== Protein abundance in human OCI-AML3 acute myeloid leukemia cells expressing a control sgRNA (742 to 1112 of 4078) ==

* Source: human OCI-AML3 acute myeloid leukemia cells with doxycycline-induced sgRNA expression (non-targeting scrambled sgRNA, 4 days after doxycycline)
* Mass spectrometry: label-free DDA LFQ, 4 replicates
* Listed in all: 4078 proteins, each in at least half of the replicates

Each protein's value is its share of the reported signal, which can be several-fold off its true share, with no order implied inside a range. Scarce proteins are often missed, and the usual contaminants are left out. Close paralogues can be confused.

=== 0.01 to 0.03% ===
* AAAS, Aladin
* ABCE1, ATP-binding cassette sub-family E member 1
* ABHD14B, Putative protein-lysine deacylase ABHD14B
* ABI1, Abl interactor 1
* ACADM, Medium-chain specific acyl-CoA dehydrogenase, mitochondrial
* ACADVL, Very long-chain specific acyl-CoA dehydrogenase, mitochondrial
* ACAT2, Acetyl-CoA acetyltransferase, cytosolic
* ACOX1, Peroxisomal acyl-coenzyme A oxidase 1
* ACP1, Low molecular weight phosphotyrosine protein phosphatase
* ACSL4, Long-chain-fatty-acid--CoA ligase 4
* ACTL6A, Actin-like protein 6A
* ACTR1A, Alpha-centractin
* ADAR, Double-stranded RNA-specific adenosine deaminase
* AGTRAP, Type-1 angiotensin II receptor-associated protein
* AIMP1, Aminoacyl tRNA synthase complex-interacting multifunctional protein 1
* AIMP2, Aminoacyl tRNA synthase complex-interacting multifunctional protein 2
* AIP, AH receptor-interacting protein
* AK1, Adenylate kinase isoenzyme 1
* AKR1A1, Aldo-keto reductase family 1 member A1
* ALDH18A1, Delta-1-pyrroline-5-carboxylate synthase
* ALDH9A1, 4-trimethylaminobutyraldehyde dehydrogenase
* ANKRD17, Ankyrin repeat domain-containing protein 17
* ANXA11, Annexin A11
* ANXA4, Annexin A4
* AP1B1, AP-1 complex subunit beta-1
* AP2B1, AP-2 complex subunit beta
* AP3D1, AP-3 complex subunit delta-1
* APAF1, Apoptotic protease-activating factor 1
* APEH, Acylamino-acid-releasing enzyme
* API5, Apoptosis inhibitor 5
* ARCN1, Coatomer subunit delta
* ARF6, ADP-ribosylation factor 6
* ARHGEF2, Rho guanine nucleotide exchange factor 2
* ARL8A, ADP-ribosylation factor-like protein 8A
* ARMT1, Damage-control phosphatase ARMT1
* ARRB1, Beta-arrestin-1
* ASNS, Asparagine synthetase [glutamine-hydrolyzing]
* ATL3, Atlastin-3
* ATOX1, Copper transport protein ATOX1
* ATP1A1, Sodium/potassium-transporting ATPase subunit alpha-1
* ATP5ME, ATP synthase F(0) complex subunit e, mitochondrial
* ATP6V1A, V-type proton ATPase catalytic subunit A
* ATP6V1B2, V-type proton ATPase subunit B, brain isoform
* ATP6V1C1, V-type proton ATPase subunit C 1
* ATXN10, Ataxin-10
* AVEN, Cell death regulator Aven
* BCCIP, BRCA2 and CDKN1A-interacting protein
* BCLAF1, Bcl-2-associated transcription factor 1
* BLMH, Bleomycin hydrolase
* BOLA2, BolA-like protein 2
* BOP1, Ribosome biogenesis protein BOP1
* BRIX1, Ribosome biogenesis protein BRX1 homolog
* BZW2, eIF5-mimic protein 1
* CAD, Multifunctional protein CAD
* CAPNS1, Calpain small subunit 1
* CARHSP1, Calcium-regulated heat-stable protein 1
* CASP8, Caspase-8
* CBFB, Core-binding factor subunit beta
* CCAR2, Cell cycle and apoptosis regulator protein 2
* CCDC47, PAT complex subunit CCDC47
* CEP170, Centrosomal protein of 170 kDa
* CERS2, Ceramide synthase 2
* CHD1L, Chromodomain-helicase-DNA-binding protein 1-like
* CKAP4, Cytoskeleton-associated protein 4
* CLASP2, CLIP-associating protein 2
* CLGN, Calmegin
* CLTA, Clathrin light chain A
* CMPK1, UMP-CMP kinase
* CNPY2, Protein canopy homolog 2
* COPB1, Coatomer subunit beta
* COPE, Coatomer subunit epsilon
* COPS4, COP9 signalosome complex subunit 4
* COPZ1, Coatomer subunit zeta-1
* CORO1C, Coronin-1C
* CORO7, Coronin-7
* COX5B, Cytochrome c oxidase subunit 5B, mitochondrial
* COX6B1, Cytochrome c oxidase subunit 6B1
* CPNE1, Copine-1
* CPNE8, Copine-8
* CPSF2, Cleavage and polyadenylation specificity factor subunit 2
* CPSF6, Cleavage and polyadenylation specificity factor subunit 6
* CRKL, Crk-like protein
* CSDE1, Cold shock domain-containing protein E1
* CSNK2A1/CSNK2A3, Casein kinase II subunit alpha
* CSRP1, Cysteine and glycine-rich protein 1
* CTSC, Dipeptidyl peptidase 1
* CTSD, Cathepsin D
* CTSZ, Cathepsin Z
* CYBA, Cytochrome b-245 light chain
* DAD1, Dolichyl-diphosphooligosaccharide--protein glycosyltransferase subunit DAD1
* DAZAP1, DAZ-associated protein 1
* DBNL, Drebrin-like protein
* DDX18, ATP-dependent RNA helicase DDX18
* DDX19A, ATP-dependent RNA helicase DDX19A
* DDX42, ATP-dependent RNA helicase DDX42
* DDX46, Probable ATP-dependent RNA helicase DDX46
* DDX6, Probable ATP-dependent RNA helicase DDX6
* DENR, Density-regulated protein
* DKC1, H/ACA ribonucleoprotein complex subunit DKC1
* DLST, Dihydrolipoyllysine-residue succinyltransferase component of 2-oxoglutarate dehydrogenase complex, mitochondrial
* DNAJC7, DnaJ homolog subfamily C member 7
* DNAJC8, DnaJ homolog subfamily C member 8
* DNMT1, DNA (cytosine-5)-methyltransferase 1
* DNPH1, 5-hydroxymethyl-dUMP N-hydrolase
* DTYMK, Thymidylate kinase
* EBNA1BP2, Probable rRNA-processing protein EBP2
* EIF1AX/EIF1AY, Eukaryotic translation initiation factor 1A, X-chromosomal
* EIF3H, Eukaryotic translation initiation factor 3 subunit H
* EIF3J, Eukaryotic translation initiation factor 3 subunit J
* EIF4B, Eukaryotic translation initiation factor 4B
* EIF4G2, Eukaryotic translation initiation factor 4 gamma 2
* EIF5, Eukaryotic translation initiation factor 5
* EIF5B, Eukaryotic translation initiation factor 5B
* ELMOD2, ELMO domain-containing protein 2
* ELOB, Elongin-B
* EPB41L2, Band 4.1-like protein 2
* ERO1A, ERO1-like protein alpha
* ERP44, Endoplasmic reticulum resident protein 44
* FAF2, FAS-associated factor 2
* FAM98A, Protein FAM98A
* FARSA, Phenylalanine--tRNA ligase alpha subunit
* FARSB, Phenylalanine--tRNA ligase beta subunit
* FERMT3, Fermitin family homolog 3
* FIS1, Mitochondrial fission 1 protein
* FKBP3, Peptidyl-prolyl cis-trans isomerase FKBP3
* G3BP2, Ras GTPase-activating protein-binding protein 2
* G6PD, Glucose-6-phosphate 1-dehydrogenase
* GALK1, Galactokinase
* GATD3, Glutamine amidotransferase-like class 1 domain-containing protein 3, mitochondrial
* GBE1, 1,4-alpha-glucan-branching enzyme
* GDI1, Rab GDP dissociation inhibitor alpha
* GGA1, ADP-ribosylation factor-binding protein GGA1
* GLG1, Golgi apparatus protein 1
* GLOD4, Glyoxalase domain-containing protein 4
* GLRX3, Glutaredoxin-3
* GOLGA3, Golgin subfamily A member 3
* GOT2, Aspartate aminotransferase, mitochondrial
* GRK2, Beta-adrenergic receptor kinase 1
* GRPEL1, GrpE protein homolog 1, mitochondrial
* GSTCD, Glutathione S-transferase C-terminal domain-containing protein
* GTF2I, General transcription factor II-I
* GTPBP4, GTP-binding protein 4
* GYS1, Glycogen [starch] synthase, muscle
* HARS1, Histidine--tRNA ligase, cytoplasmic
* HAT1, Histone acetyltransferase type B catalytic subunit
* HDAC2, Histone deacetylase 2
* HDLBP, Vigilin
* HINT1, Adenosine 5'-monophosphoramidase HINT1
* HK2, Hexokinase-2
* HLA-A, HLA class I histocompatibility antigen, A alpha chain
* HLA-B, HLA class I histocompatibility antigen, B alpha chain
* HM13, Signal peptide peptidase
* HMGA1, High mobility group protein HMG-I/HMG-Y
* HMGB3, High mobility group protein B3
* HNRNPUL1, Heterogeneous nuclear ribonucleoprotein U-like protein 1
* HSD17B4, Peroxisomal multifunctional enzyme type 2
* HSPA1A/HSPA1B, Heat shock 70 kDa protein 1A
* HYOU1, Hypoxia up-regulated protein 1
* HYPK, Huntingtin-interacting protein K
* IARS1, Isoleucine--tRNA ligase, cytoplasmic
* IDH3B, Isocitrate dehydrogenase [NAD] subunit beta, mitochondrial
* IGF2BP2, Insulin-like growth factor 2 mRNA-binding protein 2
* IK, Protein Red
* IMMT, MICOS complex subunit MIC60
* INPP5D, Phosphatidylinositol 3,4,5-trisphosphate 5-phosphatase 1
* IPO4, Importin-4
* IPO9, Importin-9
* IRF2BP2, Interferon regulatory factor 2-binding protein 2
* ITPA, Inosine triphosphate pyrophosphatase
* KIF11, Kinesin-like protein KIF11
* KIF5B, Kinesin-1 heavy chain
* KPNA6, Importin subunit alpha-7
* LAMP2, Lysosome-associated membrane glycoprotein 2
* LARP1, La-related protein 1
* LETM1, Mitochondrial proton/calcium exchanger protein
* LLPH, Protein LLP homolog
* LMAN2, Vesicular integral-membrane protein VIP36
* LMNB2, Lamin-B2
* LPCAT1, Lysophosphatidylcholine acyltransferase 1
* LSM2, U6 snRNA-associated Sm-like protein LSm2
* LSM4, U6 snRNA-associated Sm-like protein LSm4
* LSM8, U6 snRNA-associated Sm-like protein LSm8
* LUC7L2, Putative RNA-binding protein Luc7-like 2
* LYAR, Cell growth-regulating nucleolar protein
* LYN, Tyrosine-protein kinase Lyn
* LYPLA1, Acyl-protein thioesterase 1
* LYZ, Lysozyme C
* M6PR, Cation-dependent mannose-6-phosphate receptor
* MAD2L1, Mitotic spindle assembly checkpoint protein MAD2A
* MANF, Mesencephalic astrocyte-derived neurotrophic factor
* MBNL1, Muscleblind-like protein 1
* MCM5, DNA replication licensing factor MCM5
* MEF2D, Myocyte-specific enhancer factor 2D
* MGST2, Microsomal glutathione S-transferase 2
* MICAL1, [F-actin]-monooxygenase MICAL1
* MOB1B/MOB1A, MOB kinase activator 1B
* MOB3A, MOB kinase activator 3A
* MOGS, Mannosyl-oligosaccharide glucosidase
* MPST, 3-mercaptopyruvate sulfurtransferase
* MRC2, C-type mannose receptor 2
* MRPL45, Large ribosomal subunit protein mL45
* MRPS26, Small ribosomal subunit protein mS26
* MRTO4, mRNA turnover protein 4 homolog
* MT-CO2, Cytochrome c oxidase subunit 2
* MTCH2, Mitochondrial carrier homolog 2
* MTDH, Protein LYRIC
* MTHFD2, Bifunctional methylenetetrahydrofolate dehydrogenase/cyclohydrolase, mitochondrial
* MTR, Methionine synthase
* MYDGF, Myeloid-derived growth factor
* NAGA, Alpha-N-acetylgalactosaminidase
* NANS, N-acetylneuraminate-9-phosphate synthase
* NAT10, RNA cytidine acetyltransferase
* NDUFA8, NADH dehydrogenase [ubiquinone] 1 alpha subcomplex subunit 8
* NDUFB11, NADH dehydrogenase [ubiquinone] 1 beta subcomplex subunit 11, mitochondrial
* NHERF1, Na(+)/H(+) exchange regulatory cofactor NHE-RF1
* NIT2, Omega-amidase NIT2
* NMT1, Glycylpeptide N-tetradecanoyltransferase 1
* NOB1, RNA-binding protein NOB1
* NOL6, Nucleolar protein 6
* NOLC1, Nucleolar and coiled-body phosphoprotein 1
* NOP16, Nucleolar protein 16
* NOP2, 28S rRNA (cytosine(4447)-C(5))-methyltransferase
* NPM3, Nucleoplasmin-3
* NUDT21, Cleavage and polyadenylation specificity factor subunit 5
* NUMA1, Nuclear mitotic apparatus protein 1
* NUP210, Nuclear pore membrane glycoprotein 210
* NUP62, Nuclear pore glycoprotein p62
* OTUB1, Ubiquitin thioesterase OTUB1
* PABPN1, Polyadenylate-binding protein 2
* PAFAH1B2, Platelet-activating factor acetylhydrolase IB subunit alpha2
* PAK2, Serine/threonine-protein kinase PAK 2
* PCMT1, Protein-L-isoaspartate(D-aspartate) O-methyltransferase
* PDCD10, Programmed cell death protein 10
* PDCD5, Programmed cell death protein 5
* PDCD6IP, Programmed cell death 6-interacting protein
* PDHA1, Pyruvate dehydrogenase E1 component subunit alpha, somatic form, mitochondrial
* PDXK, Pyridoxal kinase
* PES1, Pescadillo homolog
* PFAS, Phosphoribosylformylglycinamidine synthase
* PFDN2, Prefoldin subunit 2
* PFDN5, Prefoldin subunit 5
* PFDN6, Prefoldin subunit 6
* PGAM5, Serine/threonine-protein phosphatase PGAM5, mitochondrial
* PLIN3, Perilipin-3
* POLE, DNA polymerase epsilon catalytic subunit A
* POLE3, DNA polymerase epsilon subunit 3
* POLR2B, DNA-directed RNA polymerase II subunit RPB2
* PPP1CC, Serine/threonine-protein phosphatase PP1-gamma catalytic subunit
* PPP2R2A, Serine/threonine-protein phosphatase 2A 55 kDa regulatory subunit B alpha isoform
* PPP3CA, Protein phosphatase 3 catalytic subunit alpha
* PREP, Prolyl endopeptidase
* PRKAR1A, cAMP-dependent protein kinase type I-alpha regulatory subunit
* PRPS1, Ribose-phosphate pyrophosphokinase 1
* PSAT1, Phosphoserine aminotransferase
* PSMB7, Proteasome subunit beta type-7
* PSMC1, 26S proteasome regulatory subunit 4
* PSMC2, 26S proteasome regulatory subunit 7
* PSMC3, 26S proteasome regulatory subunit 6A
* PSMC6, 26S proteasome regulatory subunit 10B
* PSMD1, 26S proteasome non-ATPase regulatory subunit 1
* PSMD12, 26S proteasome non-ATPase regulatory subunit 12
* PSMD14, 26S proteasome non-ATPase regulatory subunit 14
* PSMD4, 26S proteasome non-ATPase regulatory subunit 4
* PSMD6, 26S proteasome non-ATPase regulatory subunit 6
* PSMD7, 26S proteasome non-ATPase regulatory subunit 7
* PYCR2, Pyrroline-5-carboxylate reductase 2
* QARS1, Glutamine--tRNA ligase
* RAB14, Ras-related protein Rab-14
* RAB2A, Ras-related protein Rab-2A
* RAB8A, Ras-related protein Rab-8A
* RAC1/RAC3, Ras-related C3 botulinum toxin substrate 1
* RAD23B, UV excision repair protein RAD23 homolog B
* RALY, RNA-binding protein Raly
* RANBP2, E3 SUMO-protein ligase RanBP2
* RANGAP1, Ran GTPase-activating protein 1
* RAP1A, Ras-related protein Rap-1A
* RARS1, Arginine--tRNA ligase, cytoplasmic
* RBM39, RNA-binding protein 39
* RCC1, Regulator of chromosome condensation
* RNASET2, Ribonuclease T2
* RNF213, E3 ubiquitin-protein ligase RNF213
* RPA1, Replication protein A 70 kDa DNA-binding subunit
* RPA2, Replication protein A 32 kDa subunit
* RPA3, Replication protein A 14 kDa subunit
* RPL7L1, Ribosomal protein uL30-like
* RTN3, Reticulon-3
* RTN4, Reticulon-4
* RTRAF, RNA transcription, translation and transport factor protein
* SAE1, SUMO-activating enzyme subunit 1
* SAP18, Histone deacetylase complex subunit SAP18
* SARNP, SAP domain-containing ribonucleoprotein
* SDHB, Succinate dehydrogenase [ubiquinone] iron-sulfur subunit, mitochondrial
* SEC31A, Protein transport protein Sec31A
* SEPTIN9, Septin-9
* SF3A1, Splicing factor 3A subunit 1
* SF3A2, Splicing factor 3A subunit 2
* SF3B2, Splicing factor 3B subunit 2
* SF3B6, Splicing factor 3B subunit 6
* SFXN1, Sideroflexin-1
* SLC16A3, Monocarboxylate transporter 4
* SLC1A5, Neutral amino acid transporter B(0)
* SLC25A1, Tricarboxylate transport protein, mitochondrial
* SLC25A19, Mitochondrial thiamine pyrophosphate carrier
* SMARCC1, SWI/SNF complex subunit SMARCC1
* SMC1A, Structural maintenance of chromosomes protein 1A
* SMC2, Structural maintenance of chromosomes protein 2
* SMC4, Structural maintenance of chromosomes protein 4
* SMCHD1, Structural maintenance of chromosomes flexible hinge domain-containing protein 1
* SNRNP40, U5 small nuclear ribonucleoprotein 40 kDa protein
* SNRPA1, U2 small nuclear ribonucleoprotein A'
* SNX3, Sorting nexin-3
* SORD, Sorbitol dehydrogenase
* SPCS2, Signal peptidase complex subunit 2
* SRP72, Signal recognition particle subunit SRP72
* SRPRB, Signal recognition particle receptor subunit beta
* SRRT, Serrate RNA effector molecule homolog
* SRSF10, Serine/arginine-rich splicing factor 10
* SRSF4, Serine/arginine-rich splicing factor 4
* SRSF5, Serine/arginine-rich splicing factor 5
* SSU72, RNA polymerase II subunit A C-terminal domain phosphatase SSU72
* STT3A, Dolichyl-diphosphooligosaccharide--protein glycosyltransferase subunit STT3A
* TACO1, Translational activator of cytochrome c oxidase 1
* TBC1D13, TBC1 domain family member 13
* TBCB, Tubulin-folding cofactor B
* TCERG1, Transcription elongation regulator 1
* TECR, Very-long-chain enoyl-CoA reductase
* THOC5, THO complex subunit 5
* THRAP3, Thyroid hormone receptor-associated protein 3
* TM9SF4, Transmembrane 9 superfamily member 4
* TNKS1BP1, 182 kDa tankyrase-1-binding protein
* TNPO1, Transportin-1
* TOMM22, Mitochondrial import receptor subunit TOM22 homolog
* TOP1, DNA topoisomerase 1
* TOP2B, DNA topoisomerase 2-beta
* TOR1AIP1, Torsin-1A-interacting protein 1
* TPD52L2, Tumor protein D54
* TPP1, Tripeptidyl-peptidase 1
* TRIP13, Pachytene checkpoint protein 2 homolog
* TRIP6, Thyroid receptor-interacting protein 6
* TSN, Translin
* TSNAX, Translin-associated protein X
* TTLL12, Tubulin--tyrosine ligase-like protein 12
* TUBB4A, Tubulin beta-4A chain
* TWF2, Twinfilin-2
* TXNDC12, Thioredoxin domain-containing protein 12
* TXNDC17, Thioredoxin domain-containing protein 17
* UBAP2L, Ubiquitin-associated protein 2-like
* UBE2K, Ubiquitin-conjugating enzyme E2 K
* UBE2M, NEDD8-conjugating enzyme Ubc12
* UBQLN4, Ubiquilin-4
* UBXN1, UBX domain-containing protein 1
* UCHL5, Ubiquitin carboxyl-terminal hydrolase isozyme L5
* UCK2, Uridine-cytidine kinase 2
* UGP2, UTP--glucose-1-phosphate uridylyltransferase
* UQCRB, Cytochrome b-c1 complex subunit 7
* UQCRC1, Cytochrome b-c1 complex subunit 1, mitochondrial
* UQCRC2, Cytochrome b-c1 complex subunit 2, mitochondrial
* USP7, Ubiquitin carboxyl-terminal hydrolase 7
* UTP14A, U3 small nucleolar RNA-associated protein 14 homolog A
* VAPA, Vesicle-associated membrane protein-associated protein A
* VAT1, Synaptic vesicle membrane protein VAT-1 homolog
* VCL, Vinculin
* VPS35, Vacuolar protein sorting-associated protein 35
* VPS52, Vacuolar protein sorting-associated protein 52 homolog
* VRK1, Serine/threonine-protein kinase VRK1
* VTA1, Vacuolar protein sorting-associated protein VTA1 homolog
* WDR12, Ribosome biogenesis protein WDR12
* WDR43, WD repeat-containing protein 43
* WDR77, Methylosome protein WDR77
* WNK1, Serine/threonine-protein kinase WNK1
* ZNF207, BUB3-interacting and GLEBS motif-containing protein ZNF207